Title: A0A5C2G9L4 IGH + IGL c494_heavy_IGHV3-9_IGHD4-11_IGHJ3, Homo sapiens

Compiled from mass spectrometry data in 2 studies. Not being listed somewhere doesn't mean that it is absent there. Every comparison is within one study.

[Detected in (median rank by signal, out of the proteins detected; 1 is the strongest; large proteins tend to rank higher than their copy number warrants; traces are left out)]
breast  #1700 of 7300 (1 study)
interventricular septum  #3700 of 5400 (1 study)

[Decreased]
triple-negative breast tumor vs matched adjacent non-tumor tissue [surgically resected breast tissue from patients with triple-negative breast cancer]: 4.2-fold (n=9)